Homo sapiens CARD16 (Caspase recruitment domain-containing protein 16)

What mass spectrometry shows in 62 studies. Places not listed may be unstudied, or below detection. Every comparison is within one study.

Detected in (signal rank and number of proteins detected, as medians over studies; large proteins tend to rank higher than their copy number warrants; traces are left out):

  IMR-90 cells  #1300 of 7500 (1 study)
  neutrophils  #1000 of 2700 (2 studies, 550 to 1500)
  A2780 cells  #1700 of 7300 (1 study)
  head and neck squamous cell carcinoma tumor  #2100 of 9200 (1 study)
  blood platelets  #1400 of 4100 (1 study)
  blood neutrophils  #1500 of 4100 (3 studies, 1300 to 2600)
  circulating osteoprogenitor cells  #1300 of 2900 (1 study)
  tumor interstitial fluid  #1200 of 2200 (1 study)
  menstrual blood-derived mesenchymal stem cells  #890 of 1300 (1 study)
  cholangiocytes  #2400 of 7500 (1 study)
  monocytes  #1800 of 3400 (2 studies, 1400 to 2300)
  SK-MEL-2 cells  #2900 of 8000 (1 study)
  SEM cells  #3200 of 8100 (1 study)
  lung endothelial cells  #3300 of 8500 (1 study)
  umbilical vein endothelial cells  #2800 of 5600 (2 studies, 2500 to 3000)
  endothelial colony forming cells  #3400 of 8300 (1 study)
  blood outgrowth endothelial cells  #3400 of 8300 (1 study)
  low-density neutrophils  #2100 of 3100 (1 study)
  cancer-associated fibroblasts  #3200 of 6700 (2 studies, 2800 to 3700)
  lung  #3100 of 5800 (3 studies, 600 to 3800)
  iPSC-derived macrophages  #3400 of 6400 (2 studies, 1800 to 5000)
  kidney endothelial cells  #3900 of 8500 (1 study)
  coronary artery smooth muscle cells  #2600 of 3800 (1 study)
  monocyte-derived macrophages  #3300 of 5900 (3 studies, 3200 to 4500)
  aortic endothelial cells  #4000 of 8600 (1 study)
  colorectal tumor  #4400 of 10000 (1 study)
  cardiac endothelial cells  #4100 of 8400 (1 study)
  EA.hy926 cells  #4100 of 7900 (2 studies, 3200 to 5000)
  AMO-1 cells  #3300 of 5300 (1 study)
  SUM159PT cells  #4100 of 7200 (1 study)
  LPS141 cells  #4100 of 6600 (1 study)
  SET-2 cells  #4100 of 5900 (1 study)
  dermal microvascular endothelial cells  #4300 of 6500 (1 study)
  brain endothelial cells  #5000 of 8500 (1 study)
  liver endothelial cells  #5100 of 8400 (1 study)
  OPM-2 cells  #5100 of 8100 (1 study)
  mobilized peripheral blood CD34+ cells  #5200 of 8300 (1 study)
  skin organoid epidermis  #4800 of 7100 (1 study)
  HUVEC  #5300 of 8500 (3 studies, 4100 to 5400)
  lymphoma cell lines  #5600 of 9100 (1 study)
  leukemic stem/progenitor cells  #5300 of 7800 (1 study)

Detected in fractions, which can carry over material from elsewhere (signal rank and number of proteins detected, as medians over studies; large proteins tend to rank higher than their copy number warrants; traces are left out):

  IMR-90 cells, insoluble fraction  #1100 of 7300 (1 study)

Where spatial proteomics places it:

  cytosol  SGBS preadipocytes

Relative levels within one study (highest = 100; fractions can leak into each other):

  haematopoietic and lymphoid cancer cell lines 100, central nervous system cancer cell lines 72, upper aerodigestive tract cancer cell lines 45, pleura cancer cell lines 44, down to biliary tract cancer cell lines 5
  HCC70 cells 100, HCC1187 cells 98, HCC1569 cells 44, HCC1937 cells 32, down to SK-BR-3 cells 9
  MDA-MB-157 cells 100, T47D cells 76, SUM149PT cells 66, HCC38 cells 36, down to MCF7 cells 23
  MDA-MB-468 cells 100, MDA-MB-231 cells 47, HCC1937 cells 28, BT-549 cells 24, down to HCC2157 cells 15
  G-361 cells 100, SK-MEL-3 cells 83, RPMI-7951 cells 21, A375 cells 5
  TALL-104 cells 100, COG-LL-394h cells 58, DND-41 cells 57, SUP-B15 cells 53, down to KARPAS-45 cells 7

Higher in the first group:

  interferon gamma vs untreated [cultured human brain endothelial cells]: 2.3x (n=3)
  1% O2 vs 20% O2 for 7 days [primary human coronary artery endothelial cells cultured for 7 days]: 1.8x (n=5)
  gefitinib-resistant HCC827/GR vs parental HCC827 [human HCC827 lung adenocarcinoma cells]: quantified only in GR resistant (n=3)
  interferon gamma vs untreated [cultured human umbilical vein endothelial cells]: 2x (n=3)
  replicative senescent vs proliferative [NP-40-insoluble fraction of human IMR90 lung fibroblasts]: 4x (n=4)
  replicative senescent vs proliferative, both ATP-supplemented [NP-40-insoluble fraction of human IMR90 lung fibroblasts]: 2.6x (n=4)
  replicative senescent vs proliferative [NP-40-soluble fraction of human IMR90 lung fibroblasts]: 2.5x (n=4)
  replicative senescent vs proliferative, both ATP-supplemented [NP-40-soluble fraction of human IMR90 lung fibroblasts]: 3x (n=4)
  replicative senescent vs proliferative [total lysate of human IMR90 lung fibroblasts]: 2.7x (n=4)
  Inflachromene (5 days) vs untreated [proliferative early-passage human IMR90 lung fibroblasts]: 1.7x (n=3)
  serum starvation (0.01% FBS, 1 day) vs complete medium [proliferative early-passage human IMR90 lung fibroblasts]: 2.4x (n=3)
  replicative senescence vs proliferative cells [human IMR90 lung fibroblasts]: 2.7x (n=4)
  replicative senescence vs proliferative [human IMR90 lung fibroblasts]: 2.2x (n=4)
  replicative senescence vs proliferative, both treated with 8 uM Bortezomib for 4 h [human IMR90 lung fibroblasts]: 2.1x (n=4)
  50 µM forskolin (24 h) vs ethanol solvent control [human KGN granulosa tumor cells]: 1.8x (n=3)
  palbociclib (7 days) vs DMSO, in serum-containing medium [human MDA-MB-231 breast cancer cells]: 2.2x (n=2)
  palbociclib (7 days) vs DMSO, serum-free medium for the last 24 h [human MDA-MB-231 breast cancer cells]: 2.1x (n=3)
  IFN-γ (24 h) vs no IFN-γ, both with PTP4A1 siRNA [human NCI-H1944 lung adenocarcinoma cells]: 1.5x (n=3)
  IFN-γ (48 h) vs no IFN-γ, both with PTP4A1 siRNA [human NCI-H1944 lung adenocarcinoma cells]: 1.7x (n=3)

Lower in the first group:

  lung adenocarcinoma vs matched adjacent normal lung [surgically resected lung tissue from lung adenocarcinoma patients]: 6.8x (n=22)
  large cell neuroendocrine carcinoma vs adenocarcinoma [early-stage non-small cell lung cancer tumours]: 1.5x (n=10)
  TGF-β1 vs untreated [human LX-2 hepatic stellate cell line lysates]: 2.8x (n=6)
  E14 (1 µM, 18 h) vs DMSO [human MM.1S multiple myeloma cells]: 1.5x (n=4)
  sotorasib (3 days) vs DMSO [human pancreatic ductal adenocarcinoma cells]: 1.6x (n=3)
  MZ1-resistant vs parental [human SUM159 breast cancer cells]: quantified only in parental (n=4)
  laminar shear stress vs static [human umbilical vein endothelial cells (HUVEC) cultured under flow or static conditions]: 2x (n=4)

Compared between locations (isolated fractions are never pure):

  nucleus vs cytosol, resting cells [Homo sapiens CD4+ T cells]: 5.8x lower (n=3)
  membrane/organelle fraction vs cytosol, resting cells [Homo sapiens CD4+ T cells]: 4.5x lower (n=3)
  low-density vs normal-density neutrophils, both from G-CSF-treated donors [Homo sapiens]: 3.9x lower (n=6)